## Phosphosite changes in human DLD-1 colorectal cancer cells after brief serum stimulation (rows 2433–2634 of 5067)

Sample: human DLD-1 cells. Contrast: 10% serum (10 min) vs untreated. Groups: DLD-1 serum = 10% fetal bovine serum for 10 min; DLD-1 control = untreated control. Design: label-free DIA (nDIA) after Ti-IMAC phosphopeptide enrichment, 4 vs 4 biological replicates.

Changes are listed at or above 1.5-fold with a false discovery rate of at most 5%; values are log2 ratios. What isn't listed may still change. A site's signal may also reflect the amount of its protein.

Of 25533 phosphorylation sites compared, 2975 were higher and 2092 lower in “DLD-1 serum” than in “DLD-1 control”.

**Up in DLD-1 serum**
SKA3 S313 [Q8IX90]  +2.1, q=0.05
PTOV1 S73 [Q86YD1]  +2.1, q=2e-05
CBX8 S256 [Q9HC52]  +2.1, q=0.0002
PRKAR2A S58 [P13861]  +2.1, q=4e-05
MISP S400 [Q8IVT2]  +2.1, q=1e-05
PHETA1 S213 [Q8N4B1]  +2.1, q=0.0008
KDM4D S505 [Q6B0I6]  +2.1, q=0.04
ZFP36 S93 [P26651]  +2.1, q=9e-05
MEPCE S152 [Q7L2J0]  +2.1, q=5e-06
EIF2A S526 [Q9BY44]  +2.1, q=3e-05
NHSL3 S31 [Q9P206]  +2.1, q=0.002
SH3BP2 S278 [P78314]  +2.1, q=0.004
PLPP6 S26 [Q8IY26]  +2.1, q=2e-05
PRKD1 S742 [Q15139]  +2.1, q=3e-05
IFNGR1 S327 [P15260]  +2.1, q=0.008
SHANK2 S1613 [Q9UPX8]  +2.1, q=0.006
MED24 S862 [O75448]  +2.1, q=3e-05
RAF1 S233 [P04049]  +2.1, q=0.0005
TRRAP S2077 [Q9Y4A5]  +2.1, q=2e-06
ANAPC2 S499 [Q9UJX6]  +2.1, q=0.04
DPH2 S225 [Q9BQC3]  +2.1, q=0.007
CRTC3 T394 [Q6UUV7]  +2.1, q=0.02
TNRC6C S1565 [Q9HCJ0]  +2.1, q=1e-05
PLRG1 S119 [O43660]  +2.1, q=0.005
ZFYVE16 S946 [Q7Z3T8]  +2.1, q=1e-06
LIMA1 S225 [Q9UHB6]  +2.1, q=8e-05
TNRC6A S1869 [Q8NDV7]  +2.1, q=2e-05
MLF1 S34 [P58340]  +2.1, q=0.0002
TOM1 S160 [O60784]  +2.1, q=0.0001
ERRFI1 S461 [Q9UJM3]  +2.1, q=1e-05
PCNT T2367 [O95613]  +2.1, q=0.04
SUN2 S12 [Q9UH99]  +2.1, q=2e-05
CTTNBP2NL S563 [Q9P2B4]  +2.1, q=5e-06
ARHGAP27 S84 [Q6ZUM4]  +2.1, q=3e-05
ANLN S339 [Q9NQW6]  +2.1, q=0.001
TRIM47 S588 [Q96LD4]  +2.1, q=4e-05
AKAP13 S1507 [Q12802]  +2.1, q=3e-05
ERF S531 [P50548]  +2.1, q=8e-06
RPS6KA1 S732 [Q15418]  +2.1, q=7e-05
PLIN3 S138 [O60664]  +2.1, q=0.04
LAD1 S64 [O00515]  +2.1, q=4e-06
MISP S156 [Q8IVT2]  +2.1, q=2e-05
LUZP1 S820 [Q86V48]  +2.1, q=7e-05
APBB2 S334 [Q92870]  +2.1, q=0.03
USP36 S713 [Q9P275]  +2.1, q=4e-05
ANLN S485 [Q9NQW6]  +2.1, q=2e-06
MAP2K2 S295 [P36507]  +2.1, q=7e-05
ARFGAP2 S334 [Q8N6H7]  +2.0, q=5e-05
INPP5D S243 [Q92835]  +2.0, q=0.02
USP36 S756 [Q9P275]  +2.0, q=0.05
PPP1R12C S407 [Q9BZL4]  +2.0, q=1e-05
BLTP3A T282 [Q6BDS2]  +2.0, q=0.0001
TFDP2 S42 [Q14188]  +2.0, q=0.01
PPP1R12C S532 [Q9BZL4]  +2.0, q=0.01
USP8 T379 [P40818]  +2.0, q=0.01
GTF2I S103 [P78347]  +2.0, q=3e-05
ZMYND8 S425 [Q9ULU4]  +2.0, q=1e-05
CASKIN2 S358 [Q8WXE0]  +2.0, q=0.0003
PLEKHG3 S962 [A1L390]  +2.0, q=1e-05
ZFYVE16 S845 [Q7Z3T8]  +2.0, q=8e-05
DBNDD1 S119 [Q9H9R9]  +2.0, q=0.003
AHNAK S295 [Q09666]  +2.0, q=0.008
MAP2 S821 [P11137]  +2.0, q=8e-05
CADPS S261 [Q9ULU8]  +2.0, q=0.003
RPS6KA1 S720 [Q15418]  +2.0, q=0.009
SLC41A3 S13 [Q96GZ6]  +2.0, q=4e-05
MAPK1 Y187 [P28482]  +2.0, q=6e-05
WBP11 S600 [Q9Y2W2]  +2.0, q=2e-05
OBI1 S526 [Q5W0B1]  +2.0, q=0.0002
WDR11 T599 [Q9BZH6]  +2.0, q=0.002
NFIL3 S353 [Q16649]  +2.0, q=2e-05
PHF20 S878 [Q9BVI0]  +2.0, q=0.02
TNRC6C T1451 [Q9HCJ0]  +2.0, q=0.02
EMD S110 [P50402]  +2.0, q=0.0004
FAM193A S1249 [P78312]  +2.0, q=0.005
FSAF1 S73 [Q8NDD1]  +2.0, q=0.003
PKN2 S615 [Q16513]  +2.0, q=0.02
YTHDF2 S196 [Q9Y5A9]  +2.0, q=0.02
SHROOM3 T1352 [Q8TF72]  +2.0, q=0.002
FLVCR1 T69 [Q9Y5Y0]  +2.0, q=0.0003
ARAF S162 [P10398]  +2.0, q=0.008
ASAP1 S843 [Q9ULH1]  +2.0, q=0.02
MAP1A S996 [P78559]  +2.0, q=0.02
USP45 S450 [Q70EL2]  +2.0, q=0.002
TACC2 S97 [O95359]  +2.0, q=0.03
TRRAP S2051 [Q9Y4A5]  +2.0, q=0.02
KATNIP S691 [O60303]  +2.0, q=0.0004
TNS2 S1003 [Q63HR2]  +2.0, q=0.04
PRRC2A S166 [P48634]  +2.0, q=0.04
STK11IP S777 [Q8N1F8]  +2.0, q=0.005
UBA5 S45 [Q9GZZ9]  +2.0, q=0.0008
DTL S485 [Q9NZJ0]  +2.0, q=7e-05
ATXN1L S62 [P0C7T5]  +2.0, q=0.0008
SOS1 S1161 [Q07889]  +2.0, q=0.002
ADAR T601 [P55265]  +2.0, q=1e-06
BRCA2 T2035 [P51587]  +2.0, q=0.001
EIF4H T220 [Q15056]  +2.0, q=0.04
SYNE1 T8360 [Q8NF91]  +2.0, q=0.04
ARHGAP28 S636 [Q9P2N2]  +2.0, q=0.02
TDRD3 S256 [Q9H7E2]  +2.0, q=0.0004
RAPH1 S856 [Q70E73]  +2.0, q=0.005

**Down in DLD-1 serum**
LUZP1 S611 [Q86V48]  -1.3, q=0.002
KCNJ2 T347 [P63252]  -1.3, q=0.009
ZFP36L2 S440 [P47974]  -1.3, q=0.02
BCL9L T989 [Q86UU0]  -1.3, q=0.0007
MYO9A S1358 [B2RTY4]  -1.3, q=0.001
KIAA1671 S1312 [Q9BY89]  -1.3, q=0.03
SMG9 S4 [Q9H0W8]  -1.3, q=0.05
AHNAK2 S2336 [Q8IVF2]  -1.3, q=0.002
FAM117A S29 [Q9C073]  -1.3, q=0.03
DIDO1 T1469 [Q9BTC0]  -1.3, q=0.004
SRSF1 S201 [Q07955]  -1.3, q=0.04
CAMSAP1 S862 [Q5T5Y3]  -1.3, q=0.008
AKAP10 S52 [O43572]  -1.3, q=0.007
LSM14B S165 [Q9BX40]  -1.3, q=0.002
TASOR S1139 [Q9UK61]  -1.3, q=0.04
PRR12 T1705 [Q9ULL5]  -1.3, q=0.01
PPP1R3E S16 [Q9H7J1]  -1.3, q=0.006
MISP S269 [Q8IVT2]  -1.3, q=0.006
TONSL S905 [Q96HA7]  -1.3, q=0.005
ERBB2 S1054 [P04626]  -1.3, q=7e-05
SRCAP S568 [Q6ZRS2]  -1.3, q=0.007
VPS13B S414 [Q7Z7G8]  -1.3, q=0.02
FGD6 S554 [Q6ZV73]  -1.3, q=0.02
SMG6 S363 [Q86US8]  -1.3, q=0.03
RAB11FIP1 S315 [Q6WKZ4]  -1.3, q=0.0003
IQGAP3 T1415 [Q86VI3]  -1.3, q=0.03
NR1D1 S280 [P20393]  -1.3, q=0.05
ZBTB21 S422 [Q9ULJ3]  -1.3, q=0.0002
TNIK S548 [Q9UKE5]  -1.3, q=0.004
CCDC85C S246 [A6NKD9]  -1.3, q=0.008
PHLDB1 S461 [Q86UU1]  -1.3, q=0.05
TPD52L1 S149 [Q16890]  -1.3, q=0.004
ZDHHC14 S473 [Q8IZN3]  -1.3, q=0.005
HUWE1 S2887 [Q7Z6Z7]  -1.3, q=0.03
SH3PXD2A S800 [Q5TCZ1]  -1.3, q=0.01
CDC42BPB S1693 [Q9Y5S2]  -1.3, q=0.03
CTBP2 S424 [P56545]  -1.3, q=0.004
ZC3HAV1 T273 [Q7Z2W4]  -1.3, q=3e-05
GPRIN1 T25 [Q7Z2K8]  -1.3, q=0.01
JUNB S251 [P17275]  -1.3, q=0.0003
CENPF S796 [P49454]  -1.3, q=0.03
WEE1 T173 [P30291]  -1.3, q=0.01
CAMK2G T287 [Q13555]  -1.3, q=0.01
RHBDF1 S92 [Q96CC6]  -1.2, q=0.03
BCL9L S987 [Q86UU0]  -1.2, q=0.002
CKAP2 T127 [Q8WWK9]  -1.2, q=0.02
USP31 S914 [Q70CQ4]  -1.2, q=0.02
TINF2 S330 [Q9BSI4]  -1.2, q=0.03
GAS2L1 S394 [Q99501]  -1.2, q=0.03
AHNAK S1580 [Q09666]  -1.2, q=0.0008
DPYSL2 S518 [Q16555]  -1.2, q=0.01
EEPD1 S25 [Q7L9B9]  -1.2, q=0.03
DENND4C S1248 [Q5VZ89]  -1.2, q=0.005
ASAP1 S733 [Q9ULH1]  -1.2, q=0.03
LDHA S319 [P00338]  -1.2, q=0.04
RUFY2 T269 and/or T276 [Q8WXA3]  -1.2, q=0.03
EVPL S2025 [Q92817]  -1.2, q=0.02
KIF14 S12 [Q15058]  -1.2, q=0.02
USP8 T577 [P40818]  -1.2, q=0.003
ATXN2 T580 [Q99700]  -1.2, q=0.0006
ATXN2 S624 [Q99700]  -1.2, q=0.0004
AXIN2 S493 [Q9Y2T1]  -1.2, q=0.03
NSF S343 [P46459]  -1.2, q=0.04
ARHGEF26 T370 [Q96DR7]  -1.2, q=0.002
ANKRD34A S392 [Q69YU3]  -1.2, q=0.02
WDR36 S807 [Q8NI36]  -1.2, q=0.02
ARHGAP17 T628 [Q68EM7]  -1.2, q=0.02
AHNAK S4522 [Q09666]  -1.2, q=6e-05
RHBDF2 S129 [Q6PJF5]  -1.2, q=0.009
PCNX3 S171 [Q9H6A9]  -1.2, q=0.05
ABCC4 S668 [O15439]  -1.2, q=0.0002
EPS8L3 S201 [Q8TE67]  -1.2, q=0.04
COPS3 S423 [Q9UNS2]  -1.2, q=0.03
PRRC2A T825 [P48634]  -1.2, q=0.002
GTF2B S92 [Q00403]  -1.2, q=0.04
EIF4E T11 [P06730]  -1.2, q=0.01
HPS5 S534 [Q9UPZ3]  -1.2, q=0.004
FAM83B T782 [Q5T0W9]  -1.2, q=0.003
SOWAHB S741 [A6NEL2]  -1.2, q=0.01
ARHGAP23 S423 [Q9P227]  -1.2, q=0.02
XRN2 S451 [Q9H0D6]  -1.2, q=0.04
SIPA1L3 T1387 [O60292]  -1.2, q=0.004
GLCCI1 S79 [Q86VQ1]  -1.2, q=0.01
TMEM94 S473 [Q12767]  -1.2, q=0.03
DOT1L T900 [Q8TEK3]  -1.2, q=0.04
DNAAF2 S461 [Q9NVR5]  -1.2, q=0.03
SEC16A S2295 [O15027]  -1.2, q=0.02
FKBPL T3 [Q9UIM3]  -1.2, q=0.04
HAUS6 S660 [Q7Z4H7]  -1.2, q=0.01
SRRM1 S551 [Q8IYB3]  -1.2, q=0.05
C2CD5 T339 [Q86YS7]  -1.2, q=0.003
DBNL T291 [Q9UJU6]  -1.2, q=0.003
C2CD2L S411 [O14523]  -1.2, q=0.003
JRK S457 [O75564]  -1.2, q=0.05
PRAG1 S740 [Q86YV5]  -1.2, q=0.0005
PKN1 S69 [Q16512]  -1.2, q=0.02
CDK11A S65 [Q9UQ88]  -1.2, q=0.004
SSH2 T795 [Q76I76]  -1.2, q=0.007
DMTN S92 [Q08495]  -1.2, q=0.02
MLXIP S9 [Q9HAP2]  -1.2, q=0.001
SLC44A2 T14 [Q8IWA5]  -1.2, q=0.03